Title: TIMM13 Translocase of inner mitochondrial membrane 13, Chlorocebus sabaeus

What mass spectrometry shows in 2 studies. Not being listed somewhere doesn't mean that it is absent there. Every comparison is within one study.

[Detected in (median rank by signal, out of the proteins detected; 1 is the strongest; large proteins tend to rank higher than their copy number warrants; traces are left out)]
- COS-7 cells [no. 910 of 7900 (1 study)]
- Vero E6 cells [no. 2100 of 6100 (1 study)]
- Vero E6 cells (Chlorocebus sabaeus with Severe acute respiratory syndrome coronavirus 2) [no. 2400 of 6100 (1 study)]